## Protein content of cultured Mycobacterium tuberculosis reference strain H37Rv [1-284 of 1709]

Whole-cell protein extracts of the laboratory reference strain H37Rv of Mycobacterium tuberculosis were separated by SDS-PAGE, cut into gel slices and analysed by LC-MS/MS. Protein amounts are estimated from spectral counts. H37Rv is the standard virulent laboratory strain whose genome defines the usual Rv gene numbering.

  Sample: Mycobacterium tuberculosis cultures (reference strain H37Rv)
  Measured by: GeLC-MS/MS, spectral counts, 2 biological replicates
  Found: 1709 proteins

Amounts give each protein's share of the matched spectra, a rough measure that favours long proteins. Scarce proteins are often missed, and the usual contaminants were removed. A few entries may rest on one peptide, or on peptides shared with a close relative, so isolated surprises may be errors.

1. groEL2 – Chaperonin GroEL 2  110000 ppm
2. dnaK – Chaperone protein DnaK  20000 ppm
3. metE – 5-methyltetrahydropteroyltriglutamate--homocysteine methyltransferase  20000 ppm
4. Rv2524c  19000 ppm
5. Rv2940c  18000 ppm
6. pks13 – Polyketide synthase Pks13  17000 ppm
7. rpoC – DNA-directed RNA polymerase subunit beta'  14000 ppm
8. rpoB – DNA-directed RNA polymerase subunit beta  12000 ppm
9. groES – Co-chaperonin GroES  11000 ppm
10. katG – Catalase-peroxidase  11000 ppm
11. groEL1 – Chaperonin GroEL 1  9100 ppm
12. tuf – Elongation factor Tu  8700 ppm
13. pks2 – Phthioceranic/hydroxyphthioceranic acid synthase  8200 ppm
14. accA3 – Biotin-dependent acyl-coenzyme A carboxylase alpha3 subunit  8100 ppm
15. gdh – NAD-specific glutamate dehydrogenase  7900 ppm
16. Rv1181  7500 ppm
17. acn – Aconitate hydratase A  7400 ppm
18. etfA – Electron transfer flavoprotein subunit alpha  6700 ppm
19. Rv0860  6100 ppm
20. kgd – Multifunctional 2-oxoglutarate metabolism enzyme  6000 ppm
21. dlaT – Dihydrolipoyllysine-residue acetyltransferase component of pyruvate dehydrogenase complex  5700 ppm
22. hspX – Alpha-crystallin  5600 ppm
23. ppsE – Phenolphthiocerol/phthiocerol polyketide synthase subunit E  5400 ppm
24. Rv2623 – Universal stress protein Rv2623  5200 ppm
25. glnA1 – Glutamine synthetase  5200 ppm
26. clpC1 – ATP-dependent Clp protease ATP-binding subunit ClpC1  5000 ppm
27. pnp – Polyribonucleotide nucleotidyltransferase  4800 ppm
28. pks12 – Mycoketide-CoA synthase  4700 ppm
29. atpD – ATP synthase subunit beta  4700 ppm
30. Rv1925  4600 ppm
31. clpB – Chaperone protein ClpB  4500 ppm
32. fadD32 – Long-chain-fatty-acid--AMP ligase FadD32  4300 ppm
33. desA2 – Putative acyl-[acyl-carrier-protein] desaturase DesA2  4200 ppm
34. ppsA – Phenolphthiocerol/phthiocerol polyketide synthase subunit A  4200 ppm
35. fusA – Elongation factor G  4100 ppm
36. gltA2 – Citrate synthase 1  4000 ppm
37. glcB – Malate synthase G  3800 ppm
38. aceE – Pyruvate dehydrogenase E1 component  3700 ppm
39. kasB – 3-oxoacyl-[acyl-carrier-protein] synthase 2  3700 ppm
40. Rv2467  3600 ppm
41. htpG – Chaperone protein HtpG  3600 ppm
42. gyrA – DNA gyrase subunit A  3600 ppm
43. kasA – 3-oxoacyl-[acyl-carrier-protein] synthase 1  3500 ppm
44. eccC3 – ESX-3 secretion system protein EccC3  3400 ppm
45. ppsC – Phenolphthiocerol/phthiocerol polyketide synthase subunit C  3400 ppm
46. glgP – Glycogen phosphorylase  3300 ppm
47. fadE10 – Probable acyl-CoA dehydrogenase FadE10  3300 ppm
48. atpA – ATP synthase subunit alpha  3200 ppm
49. fabG4 – 3-oxoacyl-[acyl-carrier-protein] reductase [NADH]  3100 ppm
50. sodB – Superoxide dismutase [Fe]  3100 ppm
51. rho – Transcription termination factor Rho  3000 ppm
52. fadA – Putative acyltransferase Rv0859  3000 ppm
53. clpP2 – ATP-dependent Clp protease proteolytic subunit 2  2900 ppm
54. gap – Glyceraldehyde-3-phosphate dehydrogenase  2800 ppm
55. pckG – Phosphoenolpyruvate carboxykinase [GTP]  2800 ppm
56. Rv0270  2700 ppm
57. icd-2 – Isocitrate dehydrogenase [NADP] 2  2700 ppm
58. topA – DNA topoisomerase 1  2700 ppm
59. gltB – Glutamate synthase [NADPH] large chain  2700 ppm
60. ahcY – Adenosylhomocysteinase  2600 ppm
61. Rv2967c  2600 ppm
62. desA1 – Putative acyl-[acyl-carrier-protein] desaturase DesA1  2600 ppm
63. serA – D-3-phosphoglycerate dehydrogenase  2600 ppm
64. alaS – Alanine--tRNA ligase  2600 ppm
65. tkt – Transketolase  2500 ppm
66. Rv3139  2500 ppm
67. pheT – Phenylalanine--tRNA ligase beta subunit  2500 ppm
68. Rv2380c  2500 ppm
69. etfB – Electron transfer flavoprotein subunit beta  2400 ppm
70. secA1 – Protein translocase subunit SecA 1  2400 ppm
71. bfrB – Bacterioferritin BfrB  2400 ppm
72. metK – S-adenosylmethionine synthase  2400 ppm
73. ppsD – Phenolphthiocerol/phthiocerol polyketide synthase subunit D  2400 ppm
74. pks5 – Mycocerosic acid synthase-like polyketide synthase  2300 ppm
75. lldD – Putative L-lactate dehydrogenase  2300 ppm
76. Rv2030c – Uncharacterized protein Rv2030c  2300 ppm
77. adhB – Alcohol dehydrogenase B  2300 ppm
78. Rv3193c – UPF0182 protein Rv3193c  2200 ppm
79. rpoA – DNA-directed RNA polymerase subunit alpha  2200 ppm
80. eccC5 – ESX-5 secretion system protein EccC5  2200 ppm
81. sucC – Succinate--CoA ligase [ADP-forming] subunit beta  2200 ppm
82. infB – Translation initiation factor IF-2  2200 ppm
83. rpsA – Small ribosomal subunit protein bS1  2200 ppm
84. car – Carboxylic acid reductase  2200 ppm
85. moxR1 – Chaperone MoxR1  2200 ppm
86. lpdC – Dihydrolipoyl dehydrogenase  2100 ppm
87. Rv3269  2100 ppm
88. leuS – Leucine--tRNA ligase  2100 ppm
89. fadD28 – Long-chain-fatty-acid--AMP ligase FadD28  2100 ppm
90. Rv0271c  2000 ppm
91. Rv1683  2000 ppm
92. eccA3 – ESX-3 secretion system protein EccA3  1900 ppm
93. korA – 2-oxoglutarate oxidoreductase subunit KorA  1900 ppm
94. ileS – Isoleucine--tRNA ligase  1900 ppm
95. mtrA – DNA-binding response regulator MtrA  1800 ppm
96. rne – Ribonuclease E  1800 ppm
97. gyrB – DNA gyrase subunit B  1800 ppm
98. Rv1996 – Universal stress protein Rv1996  1800 ppm
99. eno – Enolase  1800 ppm
100. clpP1 – ATP-dependent Clp protease proteolytic subunit 1  1800 ppm
101. Rv3401 – Uncharacterized glycosyl hydrolase Rv3401  1700 ppm
102. rpsD – Small ribosomal subunit protein uS4  1700 ppm
103. nrdE – Ribonucleoside-diphosphate reductase subunit alpha  1700 ppm
104. mpa – Proteasome-associated ATPase  1700 ppm
105. fadE5 – Broad-specificity linear acyl-CoA dehydrogenase FadE5  1700 ppm
106. valS – Valine--tRNA ligase  1700 ppm
107. rpsH – Small ribosomal subunit protein uS8  1700 ppm
108. secA2 – Protein translocase subunit SecA 2  1700 ppm
109. Rv3127 – Uncharacterized protein Rv3127  1700 ppm
110. polA – DNA polymerase I  1700 ppm
111. Rv0511  1700 ppm
112. acg – Putative NAD(P)H nitroreductase acg  1700 ppm
113. Rv2159c – Alkyl hydroperoxide reductase Rv2159c  1600 ppm
114. mdh – Malate dehydrogenase  1600 ppm
115. Rv0613c – Uncharacterized protein  1600 ppm
116. Rv0231  1600 ppm
117. Rv0148 – Putative short-chain type dehydrogenase/reductase Rv0148  1500 ppm
118. ppiA – Peptidyl-prolyl cis-trans isomerase A  1500 ppm
119. rpsE – Small ribosomal subunit protein uS5  1500 ppm
120. hupB – DNA-binding protein HupB  1500 ppm
121. Rv2629 – Uncharacterized protein Rv2629  1500 ppm
122. Rv2566  1500 ppm
123. Rv0248c – Probable succinate dehydrogenase [iron-sulfur subunit] (Succinic dehydrogenase)  1500 ppm
124. ctpC – Manganese-exporting P-type ATPase  1400 ppm
125. Rv0831c – Conserved protein  1400 ppm
126. uvrA – UvrABC system protein A  1400 ppm
127. purH – Bifunctional purine biosynthesis protein PurH  1400 ppm
128. serC – Phosphoserine aminotransferase  1400 ppm
129. devS – Oxygen sensor histidine kinase response regulator DevS/DosS  1400 ppm
130. ppsB – Phenolphthiocerol/phthiocerol polyketide synthase subunit B  1400 ppm
131. Rv2140c – UPF0098 protein Rv2140c  1400 ppm
132. purL – Phosphoribosylformylglycinamidine synthase subunit PurL  1400 ppm
133. glmS – Glutamine--fructose-6-phosphate aminotransferase [isomerizing]  1400 ppm
134. adoK – Adenosine kinase  1300 ppm
135. Rv0580c – Conserved protein  1300 ppm
136. Rv0338c – Probable iron-sulfur-binding reductase  1300 ppm
137. Rv0243  1300 ppm
138. fadA4 – Probable acetyl-CoA acetyltransferase  1300 ppm
139. Rv1074c  1300 ppm
140. Rv3699  1200 ppm
141. Rv2567 – Uncharacterized protein Rv2567  1200 ppm
142. tig – Trigger factor  1200 ppm
143. sseC2/sseC1 – Uncharacterized protein Rv0814c  1100 ppm
144. mbtB – Phenyloxazoline synthase MbtB  1100 ppm
145. rplE – Large ribosomal subunit protein uL5  1100 ppm
146. Rv1467c  1100 ppm
147. Rv3131 – Putative NAD(P)H nitroreductase Rv3131  1100 ppm
148. carB – Carbamoyl phosphate synthase large chain  1100 ppm
149. rpsG – Small ribosomal subunit protein uS7  1100 ppm
150. Rv3774  1100 ppm
151. Rv2627c – Uncharacterized protein Rv2627c  1100 ppm
152. rplD – Large ribosomal subunit protein uL4  1100 ppm
153. smc – Chromosome partition protein Smc  1100 ppm
154. Rv2280 – Uncharacterized FAD-linked oxidoreductase Rv2280  1100 ppm
155. fadD15 – Long-chain-fatty-acid--CoA ligase FadD15  1100 ppm
156. gcvP – Probable glycine dehydrogenase (decarboxylating)  1100 ppm
157. guaB1 – GMP reductase  1000 ppm
158. Rv1180  1000 ppm
159. sucD – Succinate--CoA ligase [ADP-forming] subunit alpha  1000 ppm
160. rpsI – Small ribosomal subunit protein uS9  1000 ppm
161. eccA1 – ESX-1 secretion system protein EccA1  1000 ppm
162. rplA – Large ribosomal subunit protein uL1  1000 ppm
163. ilvX – Putative acetolactate synthase large subunit IlvX  1000 ppm
164. pknD – Serine/threonine-protein kinase PknD  1000 ppm
165. thrS – Threonine--tRNA ligase  1000 ppm
166. atpG – ATP synthase gamma chain  1000 ppm
167. Rv2531c  1000 ppm
168. Rv3678c – Conserved protein  1000 ppm
169. nrdZ – Vitamin B12-dependent ribonucleoside-diphosphate reductase  1000 ppm
170. gatB – Aspartyl/glutamyl-tRNA(Asn/Gln) amidotransferase subunit B  1000 ppm
171. atpFH – ATP synthase subunit b-delta  1000 ppm
172. accD5 – Biotin-dependent acetyl-/propionyl-coenzyme A carboxylase beta5 subunit  990 ppm
173. ssb – Single-stranded DNA-binding protein  990 ppm
174. leuA – 2-isopropylmalate synthase  990 ppm
175. htdY – 3-hydroxyacyl-thioester dehydratase Y  980 ppm
176. rip3 – Putative zinc metalloprotease Rip3  980 ppm
177. fumC – Fumarate hydratase class II  980 ppm
178. tgs1 – Probable diacyglycerol O-acyltransferase tgs1  980 ppm
179. accD4 – Biotin-dependent long chain acyl-coenzyme A carboxylase beta4 subunit  980 ppm
180. proS – Proline--tRNA ligase  970 ppm
181. ispG – 4-hydroxy-3-methylbut-2-en-1-yl diphosphate synthase (flavodoxin)  960 ppm
182. Rv2006 – Uncharacterized glycosyl hydrolase Rv2006  960 ppm
183. adhC – NADP-dependent alcohol dehydrogenase C  950 ppm
184. tsf – Elongation factor Ts  950 ppm
185. Rv3224  940 ppm
186. pstS1 – Phosphate-binding protein PstS 1  940 ppm
187. cmaA2 – Cyclopropane mycolic acid synthase 2  940 ppm
188. korB – 2-oxoglutarate oxidoreductase subunit KorB  940 ppm
189. crp – CRP-like cAMP-activated global transcriptional regulator  930 ppm
190. nuoG – NADH-quinone oxidoreductase subunit G  930 ppm
191. rplI – Large ribosomal subunit protein bL9  920 ppm
192. gabD1 – Succinate-semialdehyde dehydrogenase [NADP(+)] 1  920 ppm
193. tal – Transaldolase  910 ppm
194. guaB – Inosine-5'-monophosphate dehydrogenase  910 ppm
195. rplF – Large ribosomal subunit protein uL6  910 ppm
196. Rv1144 – Uncharacterized oxidoreductase Rv1144  910 ppm
197. Rv1661  900 ppm
198. ettA – Energy-dependent translational throttle protein EttA  900 ppm
199. echA6 – Probable enoyl-CoA hydratase EchA6  890 ppm
200. Rv3140  890 ppm
201. Rv0635 – UPF0336 protein Rv0635  880 ppm
202. mmaA4 – Hydroxymycolate synthase MmaA4  870 ppm
203. Rv3722c – Aspartate aminotransferase  870 ppm
204. Rv2721c – Possible conserved transmembrane alanine and glycine rich protein  860 ppm
205. fadE25 – Probable acyl-CoA dehydrogenase FadE25  860 ppm
206. guaA – GMP synthase [glutamine-hydrolyzing]  850 ppm
207. Rv0120c – Elongation factor G-like protein  850 ppm
208. Rv1636 – Universal stress protein Rv1636  850 ppm
209. Rv3528c – Methyltransferase  840 ppm
210. Rv3273  840 ppm
211. dnaE1 – DNA polymerase III subunit alpha  840 ppm
212. Rv0088 – Uncharacterized protein Rv0088  840 ppm
213. cysA1 – Putative thiosulfate sulfurtransferase  830 ppm
214. Rv0927c – Uncharacterized oxidoreductase Rv0927c  830 ppm
215. asd – Aspartate-semialdehyde dehydrogenase  830 ppm
216. glnA2 – Glutamine synthetase  820 ppm
217. sir – Sulfite reductase [ferredoxin]  810 ppm
218. glnE – Bifunctional glutamine synthetase adenylyltransferase/adenylyl-removing enzyme  810 ppm
219. rpsP – Small ribosomal subunit protein bS16  800 ppm
220. Rv3094c – Hydroxylase  800 ppm
221. Rv0183 – Monoacylglycerol lipase  800 ppm
222. metH – Methionine synthase  800 ppm
223. mmpL3 – Trehalose monomycolate exporter MmpL3  790 ppm
224. fadD6 – Medium/long-chain-fatty-acid--CoA ligase FadD6  780 ppm
225. Rv0198c  780 ppm
226. adhD – Putative alcohol dehydrogenase D  770 ppm
227. glyA1 – Serine hydroxymethyltransferase 1  770 ppm
228. glgE – Alpha-1,4-glucan:maltose-1-phosphate maltosyltransferase  770 ppm
229. Rv1771 – L-gulono-1,4-lactone dehydrogenase  770 ppm
230. tesA – Thioesterase TesA  760 ppm
231. prs – Ribose-phosphate pyrophosphokinase  760 ppm
232. rplC – Large ribosomal subunit protein uL3  750 ppm
233. acpM – Meromycolate extension acyl carrier protein  750 ppm
234. embA – Probable arabinosyltransferase A  740 ppm
235. hbhA – Heparin-binding hemagglutinin  740 ppm
236. Rv0632c  740 ppm
237. acsA – Acetyl-coenzyme A synthetase  740 ppm
238. Rv1856c – Putative oxidoreductase Rv1856c  730 ppm
239. kdc – Alpha-keto-acid decarboxylase  730 ppm
240. Rv3141  730 ppm
241. bcp – Putative peroxiredoxin Rv2521  730 ppm
242. pyrG – CTP synthase  730 ppm
243. Rv2402 – Trehalase  730 ppm
244. pyk – Pyruvate kinase  730 ppm
245. fba – Fructose-bisphosphate aldolase  730 ppm
246. Rv0757  720 ppm
247. prcB – Proteasome subunit beta  720 ppm
248. Rv2971 – Aldo-keto reductase Rv2971  720 ppm
249. gpmA – 2,3-bisphosphoglycerate-dependent phosphoglycerate mutase  720 ppm
250. sseA – Putative thiosulfate sulfurtransferase SseA  710 ppm
251. rplP – Large ribosomal subunit protein uL16  710 ppm
252. Rv1544  710 ppm
253. dapD – 2,3,4,5-tetrahydropyridine-2,6-dicarboxylate N-succinyltransferase  710 ppm
254. Rv1770  710 ppm
255. fadD13 – Long-chain-fatty-acid--CoA ligase FadD13  700 ppm
256. aspS – Aspartate--tRNA(Asp/Asn) ligase  700 ppm
257. ilvB1 – Acetolactate synthase large subunit IlvB1  700 ppm
258. mtcA1 – Beta-carbonic anhydrase 1  690 ppm
259. prrA – Transcriptional regulatory protein PrrA  690 ppm
260. devR – DNA-binding transcriptional activator DevR/DosR  690 ppm
261. pepA – Probable cytosol aminopeptidase  690 ppm
262. rplM – Large ribosomal subunit protein uL13  690 ppm
263. inhA – Enoyl-[acyl-carrier-protein] reductase [NADH]  690 ppm
264. Rv2061c – Conserved protein  680 ppm
265. Rv2258c – S-adenosylmethionine-dependent methyltransferase Rv2258c  680 ppm
266. mpt83 – Cell surface glycolipoprotein MPT83  680 ppm
267. espK – ESX-1 secretion-associated protein EspK  680 ppm
268. fadD21 – Putative fatty-acid--CoA ligase FadD21  680 ppm
269. rpsK – Small ribosomal subunit protein uS11  680 ppm
270. ilvC – Ketol-acid reductoisomerase (NADP(+))  680 ppm
271. Rv0164  670 ppm
272. narG – Nitrate reductase alpha subunit  660 ppm
273. fabD – Malonyl CoA-acyl carrier protein transacylase  660 ppm
274. Rv2226 – Uncharacterized protein Rv2226  660 ppm
275. Rv0281 – Putative S-adenosyl-L-methionine-dependent methyltransferase Rv0281  660 ppm
276. ahpC – Alkyl hydroperoxide reductase C  660 ppm
277. garA – Glycogen accumulation regulator GarA  660 ppm
278. Rv2831  650 ppm
279. rpsC – Small ribosomal subunit protein uS3  650 ppm
280. gltX – Glutamate--tRNA ligase  650 ppm
281. Rv1511  640 ppm
282. fbpB – Diacylglycerol acyltransferase/mycolyltransferase Ag85B  640 ppm
283. hom – Homoserine dehydrogenase  640 ppm
284. fadD25 – Putative fatty-acid--CoA ligase fadD25  640 ppm

The chaperonin GroEL2 dominates; other chaperones (DnaK, GroES, GroEL1, ClpB, HtpG) and core metabolic enzymes are also prominent. Several very large multidomain polyketide synthases rank high (Pks13 for mycolic acid condensation, Pks2 and the PpsA, PpsC and PpsE subunits for sulfolipid and phthiocerol lipids), which reflects the mycobacterial lipid-rich envelope, though spectral counting also favours large proteins. The dormancy-associated proteins HspX (alpha-crystallin) and Rv2623 are also among the more abundant proteins.